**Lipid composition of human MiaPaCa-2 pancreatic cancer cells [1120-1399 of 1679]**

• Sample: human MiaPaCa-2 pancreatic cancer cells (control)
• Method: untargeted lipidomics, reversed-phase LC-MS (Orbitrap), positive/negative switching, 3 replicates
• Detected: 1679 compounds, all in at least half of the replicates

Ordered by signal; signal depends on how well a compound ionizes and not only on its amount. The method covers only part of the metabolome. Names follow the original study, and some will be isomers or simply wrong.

| rank | molecule | found in |
| --- | --- | --- |
| 1120 | PE 26:1_22:6 | 3/3 |
| 1121 | PC O-44:4 | 3/3 |
| 1122 | Cer 15:0;O2/22:1 | 3/3 |
| 1123 | CmE 20:3 | 3/3 |
| 1124 | dMePE 19:1_14:2 | 3/3 |
| 1125 | PC O-29:1 | 3/3 |
| 1126 | DG 26:0_18:1 | 3/3 |
| 1127 | PE 18:1;O_20:4 | 3/3 |
| 1128 | TG 26:1_18:1_22:2 | 3/3 |
| 1129 | DG O-36:5 | 3/3 |
| 1130 | MePC 39:2 | 3/3 |
| 1131 | PA 17:1_16:0 | 3/3 |
| 1132 | PC O-14:0_14:0 | 3/3 |
| 1133 | PE P-16:1_22:5 | 3/3 |
| 1134 | PE P-16:1_18:2 | 3/3 |
| 1135 | DG 18:2_18:2 | 3/3 |
| 1136 | PC 16:0_13:0 | 3/3 |
| 1137 | PC 22:1_20:4 | 3/3 |
| 1138 | DG O-40:7 | 3/3 |
| 1139 | Cer 18:0;O2/23:0 | 3/3 |
| 1140 | PS 40:6 | 3/3 |
| 1141 | PC 18:1_24:2 | 3/3 |
| 1142 | Cer 41:1;O2 | 3/3 |
| 1143 | LPE 26:1 | 3/3 |
| 1144 | PE 14:0_14:0 | 3/3 |
| 1145 | PE 18:1_23:1 | 3/3 |
| 1146 | PC O-18:2_21:0 | 3/3 |
| 1147 | PC 16:0_18:3 | 3/3 |
| 1148 | TG 18:1_22:4_22:4 | 3/3 |
| 1149 | PC 38:5;O2 | 3/3 |
| 1150 | PE O-16:1_18:2 | 3/3 |
| 1151 | PC 28:1_16:0 | 3/3 |
| 1152 | FA 18:2;O2 | 3/3 |
| 1153 | PE O-16:1_22:1 | 3/3 |
| 1154 | Cer 42:1;O3 or Cer 18:1;O3/24:0 | 3/3 |
| 1155 | PC O-18:3_24:0 | 3/3 |
| 1156 | PE 22:6_22:6 | 3/3 |
| 1157 | MG 38:0 | 3/3 |
| 1158 | PC O-44:3 | 3/3 |
| 1159 | MG 22:4 | 3/3 |
| 1160 | PE 22:5;O_16:1 | 3/3 |
| 1161 | PS O-16:1_17:1 | 2/3 |
| 1162 | PC 33:4COOCH3 | 3/3 |
| 1163 | PS O-38:3 | 3/3 |
| 1164 | ZyE 23:1 | 3/3 |
| 1165 | PC O-39:5 | 3/3 |
| 1166 | TG 26:1_18:1_22:5 | 3/3 |
| 1167 | CL 18:2_16:1_16:1_16:1 | 3/3 |
| 1168 | PE 26:1_22:5 | 3/3 |
| 1169 | PC 39:2;O5 | 3/3 |
| 1170 | HexCer 18:1;O2/25:0 | 3/3 |
| 1171 | TG 16:0_16:0_16:1 | 3/3 |
| 1172 | MePC 41:2 | 3/3 |
| 1173 | HexCer 38:1;O2 | 3/3 |
| 1174 | TG 18:1;O2_16:1_18:1 | 3/3 |
| 1175 | PI 16:0_12:0 | 2/3 |
| 1176 | PE 24:1_20:4 | 3/3 |
| 1177 | PI 16:1_18:2 | 3/3 |
| 1178 | TG 26:1_18:1_22:3 | 3/3 |
| 1179 | CmE 22:2 | 3/3 |
| 1180 | DG O-28:6 | 3/3 |
| 1181 | CL 14:0_18:1_16:1_18:1 | 3/3 |
| 1182 | CAR 22:5 | 3/3 |
| 1183 | PC 15:0_20:4 | 3/3 |
| 1184 | FA 22:6 | 3/3 |
| 1185 | CmE 30:0 | 3/3 |
| 1186 | CerG2GNAc1 42:2;O2 | 3/3 |
| 1187 | SM 34:4;O2 | 3/3 |
| 1188 | PC 41:4 | 3/3 |
| 1189 | PC O-20:0_20:4 | 3/3 |
| 1190 | PC O-41:4 | 3/3 |
| 1191 | PC O-39:0 | 3/3 |
| 1192 | TG 18:0_22:4_22:4 | 3/3 |
| 1193 | DG 26:0_16:0 | 3/3 |
| 1194 | MePC 38:0 | 3/3 |
| 1195 | PE 22:0_20:4 | 3/3 |
| 1196 | PE 19:0_20:3 | 3/3 |
| 1197 | PC 14:0_22:6 | 3/3 |
| 1198 | TG 18:1_22:6_22:6 | 3/3 |
| 1199 | PC 18:1;O2_16:0 | 3/3 |
| 1200 | PC 22:5_22:6 | 3/3 |
| 1201 | Hex3Cer 41:1;O2 | 3/3 |
| 1202 | PC O-16:1_22:6 | 3/3 |
| 1203 | PC 26:0_16:0 | 3/3 |
| 1204 | PI 19:0_20:3 | 3/3 |
| 1205 | SM 42:3;O3 | 3/3 |
| 1206 | PE O-16:1_17:1 | 3/3 |
| 1207 | PE 42:1 | 3/3 |
| 1208 | LPC 24:1 | 3/3 |
| 1209 | TG 16:1_22:4_22:6 | 3/3 |
| 1210 | MePC O-30:2 | 3/3 |
| 1211 | PA 16:1_18:1 or PEt 16:1_16:1 | 3/3 |
| 1212 | PC 19:1_20:4 | 3/3 |
| 1213 | DG 36:5 | 3/3 |
| 1214 | MePC O-38:4 | 3/3 |
| 1215 | PC 29:1 | 3/3 |
| 1216 | PC 14:0_18:3 | 3/3 |
| 1217 | LPE O-24:1 | 3/3 |
| 1218 | PI 17:0_20:4 | 3/3 |
| 1219 | MePC 36:5 | 3/3 |
| 1220 | TG 15:0_12:0_16:0 | 3/3 |
| 1221 | PI 39:3 | 3/3 |
| 1222 | PC O-43:5 | 3/3 |
| 1223 | CE 30:2 | 3/3 |
| 1224 | TG 22:6_12:2_22:6 | 3/3 |
| 1225 | SM 41:4;O2 | 3/3 |
| 1226 | HexCer 15:0;O2/22:5 | 3/3 |
| 1227 | PE O-16:0_21:1 | 3/3 |
| 1228 | PEt 37:0 | 3/3 |
| 1229 | HexCer 18:1;O2/22:6 | 3/3 |
| 1230 | TG 16:1_12:0_14:0 | 3/3 |
| 1231 | MePC 43:2 | 3/3 |
| 1232 | DG 25:1_16:0 | 3/3 |
| 1233 | Cer 36:2;O2 | 3/3 |
| 1234 | PE P-16:0_22:5 | 3/3 |
| 1235 | dMePE 22:6;O_17:0 | 3/3 |
| 1236 | HexCer 42:0;O2 | 3/3 |
| 1237 | MePC O-36:0 | 3/3 |
| 1238 | PC O-16:0_17:0 | 3/3 |
| 1239 | TG 18:2;O5_18:0_18:0 | 3/3 |
| 1240 | PE P-14:0_20:4 | 3/3 |
| 1241 | LPE 20:5 | 3/3 |
| 1242 | PA 18:0_18:1 | 3/3 |
| 1243 | PE 15:0_20:4 | 3/3 |
| 1244 | PC 34:2;O | 3/3 |
| 1245 | Hex3Cer 43:2;O2 | 3/3 |
| 1246 | Hex2Cer 42:0;O2 | 3/3 |
| 1247 | HexCer 16:0;O3/22:6 | 3/3 |
| 1248 | PE O-20:1_22:6 | 3/3 |
| 1249 | PC 41:7 | 3/3 |
| 1250 | PS O-34:1 | 3/3 |
| 1251 | TG 18:1_22:4_22:5 | 3/3 |
| 1252 | PE O-18:0_22:3 | 3/3 |
| 1253 | LPC 24:0 | 3/3 |
| 1254 | PS O-18:0_18:1 | 3/3 |
| 1255 | MePC 39:3 | 3/3 |
| 1256 | MePC 43:7 | 3/3 |
| 1257 | LPC 20:3 | 3/3 |
| 1258 | HexCer 42:1;O3 | 3/3 |
| 1259 | SM 42:0;O3 | 3/3 |
| 1260 | MePC O-38:1 | 3/3 |
| 1261 | PC 22:5_23:1 | 3/3 |
| 1262 | SM 33:2;O2 | 3/3 |
| 1263 | SM 30:1;O2 | 3/3 |
| 1264 | FAHFA 32:0 | 3/3 |
| 1265 | DG O-14:0 | 3/3 |
| 1266 | Hex2Cer 38:1;O2 | 3/3 |
| 1267 | TG 52:2;O5 | 3/3 |
| 1268 | TG 26:1_16:0_24:0 | 3/3 |
| 1269 | PC 20:1_22:5 | 3/3 |
| 1270 | BisMePA O-20:2_16:0 | 3/3 |
| 1271 | PE O-14:1_20:4 | 3/3 |
| 1272 | PE O-40:1 | 3/3 |
| 1273 | PS O-42:6 | 3/3 |
| 1274 | Cer 18:0;O/22:0 | 3/3 |
| 1275 | Hex2Cer 34:0;O2 | 3/3 |
| 1276 | Hex3Cer 18:1;O2/24:2 | 3/3 |
| 1277 | PS 16:0_20:4 | 3/3 |
| 1278 | DG O-30:2 | 2/3 |
| 1279 | PC O-16:2_16:1 | 3/3 |
| 1280 | PC O-31:4 | 3/3 |
| 1281 | PS 40:3 | 3/3 |
| 1282 | PS O-38:6 | 3/3 |
| 1283 | PC 38:5;O | 3/3 |
| 1284 | HexCer 20:0;O3/22:5 | 3/3 |
| 1285 | HexCer 16:0;O3/20:4 | 3/3 |
| 1286 | Hex3Cer 41:2;O2 | 3/3 |
| 1287 | TG 27:0_16:0_16:0 | 3/3 |
| 1288 | Cer 46:0;O4 | 3/3 |
| 1289 | PI O-18:1_20:4 | 3/3 |
| 1290 | Hex2Cer 32:1;O2 | 3/3 |
| 1291 | CE 22:0 | 3/3 |
| 1292 | TG 26:1_20:1_24:1 | 3/3 |
| 1293 | PC 18:2_14:1 | 3/3 |
| 1294 | LPE 18:2 | 3/3 |
| 1295 | MePC O-30:4 | 3/3 |
| 1296 | PC 11:0_16:1 | 2/3 |
| 1297 | PI 17:1_20:4 | 3/3 |
| 1298 | HexCer 42:0;O3 | 3/3 |
| 1299 | Hex3Cer 43:1;O2 | 3/3 |
| 1300 | PC O-30:4 | 3/3 |
| 1301 | FAHFA 33:1 | 3/3 |
| 1302 | TG 14:0_14:0_22:6 | 3/3 |
| 1303 | Cer 18:2;O2/25:1 | 3/3 |
| 1304 | LPC 26:0 | 3/3 |
| 1305 | CerG2GNAc1 40:1;O2 | 3/3 |
| 1306 | PC 18:0_17:0 | 3/3 |
| 1307 | CL 14:0_18:1_16:0_18:1 | 3/3 |
| 1308 | PS O-40:5 | 3/3 |
| 1309 | Hex3Cer 36:1;O2 | 3/3 |
| 1310 | TG 16:0_16:0_21:1 | 3/3 |
| 1311 | Hex2Cer 44:3;O2 | 3/3 |
| 1312 | PIP O-18:0_20:4 | 3/3 |
| 1313 | PS 18:1_24:2 | 3/3 |
| 1314 | PC 16:0_24:0 | 3/3 |
| 1315 | PC 19:1_20:3 | 3/3 |
| 1316 | PC O-16:0_22:3 | 3/3 |
| 1317 | PC 22:6_22:6 | 3/3 |
| 1318 | LPE 19:1 | 3/3 |
| 1319 | PS 42:9 | 3/3 |
| 1320 | Hex2Cer 18:0;O3/24:1 | 3/3 |
| 1321 | dMePE 34:3;O2 or PC 34:3;O2 | 3/3 |
| 1322 | PE 20:4_23:1 | 3/3 |
| 1323 | PC 23:0COOCH3 | 3/3 |
| 1324 | PI 39:4;O2 | 3/3 |
| 1325 | PC 17:1_22:5 | 3/3 |
| 1326 | PE O-39:2 | 3/3 |
| 1327 | dMePE 40:5;O | 3/3 |
| 1328 | PC 29:1COOCH3 | 3/3 |
| 1329 | HexCer 22:1;O/20:4 | 3/3 |
| 1330 | PE 24:1_20:3 | 3/3 |
| 1331 | PI 13:0COOCH3_18:0 or PEt 36:2;O7 | 3/3 |
| 1332 | PC 26:1_20:4 | 3/3 |
| 1333 | LSM 20:1;O3 | 3/3 |
| 1334 | Hex2Cer 40:2;O2 | 3/3 |
| 1335 | PC 28:1_18:1 | 3/3 |
| 1336 | PEt 16:1_18:1 | 3/3 |
| 1337 | Hex3Cer 34:0;O2 | 3/3 |
| 1338 | PE O-18:1_22:1 | 3/3 |
| 1339 | PE 15:0_16:1 | 3/3 |
| 1340 | PEt 16:1_14:1 | 3/3 |
| 1341 | PC 33:2;O5 | 3/3 |
| 1342 | TG 18:1_18:1_24:0 | 3/3 |
| 1343 | SM 34:1;O3 | 3/3 |
| 1344 | HexCer 40:2;O2 | 3/3 |
| 1345 | PC O-36:7 | 3/3 |
| 1346 | Cer 14:0;O2/25:0 | 3/3 |
| 1347 | DG 20:1 | 3/3 |
| 1348 | TG O-44:6 | 3/3 |
| 1349 | PI 41:7;O2 | 3/3 |
| 1350 | Cer 26:1;O2 | 3/3 |
| 1351 | CL 16:1_16:1_16:1_16:1 | 3/3 |
| 1352 | Hex3Cer 44:3;O2 | 3/3 |
| 1353 | Hex2Cer 34:2;O2 | 3/3 |
| 1354 | CL 18:2_16:1_16:1_18:2 | 3/3 |
| 1355 | PS O-40:9 | 3/3 |
| 1356 | PC 20:3_22:1 | 3/3 |
| 1357 | TG 16:1_20:4_22:6 | 3/3 |
| 1358 | HexCer 32:1;O2 | 3/3 |
| 1359 | dMePE 36:2;O2 | 3/3 |
| 1360 | PE 39:3;CHO or PS O-38:4 | 3/3 |
| 1361 | TG 28:1_18:1_24:0 | 3/3 |
| 1362 | dMePE 18:1_18:1 | 3/3 |
| 1363 | PC O-20:0_22:5 | 3/3 |
| 1364 | CL 14:0_16:1_16:1_18:1 | 3/3 |
| 1365 | PI 16:0_20:3 | 3/3 |
| 1366 | PA 16:1_16:1 | 3/3 |
| 1367 | SM 32:1;O3 | 3/3 |
| 1368 | PC 20:3_22:5 | 3/3 |
| 1369 | PC 27:0 | 3/3 |
| 1370 | PC 38:6;O | 3/3 |
| 1371 | TG 16:0_17:1_22:6 | 3/3 |
| 1372 | PC 20:1_20:3 | 3/3 |
| 1373 | PS 16:0_14:0 | 3/3 |
| 1374 | PC O-20:0_22:6 | 3/3 |
| 1375 | Cer 42:1;O4 | 3/3 |
| 1376 | PE 24:0_22:5 | 3/3 |
| 1377 | MG 20:3 | 3/3 |
| 1378 | PG O-32:2 | 3/3 |
| 1379 | PI 31:0COOCH3 | 3/3 |
| 1380 | PE 22:1_22:5 | 3/3 |
| 1381 | SM 36:2;O3 | 3/3 |
| 1382 | TG O-20:4_20:1_20:1 | 3/3 |
| 1383 | PE 40:5;O4 | 3/3 |
| 1384 | PIP O-20:3_18:0 | 3/3 |
| 1385 | PI 19:1_18:0 | 3/3 |
| 1386 | PC O-16:1_20:5 | 3/3 |
| 1387 | PI 19:1_18:1 | 3/3 |
| 1388 | CE 25:0 | 3/3 |
| 1389 | PE 24:1_22:5 | 3/3 |
| 1390 | MePC O-40:5 | 3/3 |
| 1391 | LPE 20:3 | 3/3 |
| 1392 | CerG2GNAc1 42:0;O3 | 3/3 |
| 1393 | TG 26:1_18:1_24:1 | 3/3 |
| 1394 | TG 18:1;O_16:0_16:1 | 3/3 |
| 1395 | DG 18:1_22:4 | 3/3 |
| 1396 | PS 18:1_23:1 | 3/3 |
| 1397 | HexCer 18:1;O2/24:0 | 3/3 |
| 1398 | PS O-18:0_22:4 | 3/3 |
| 1399 | DG 16:1_22:5 | 3/3 |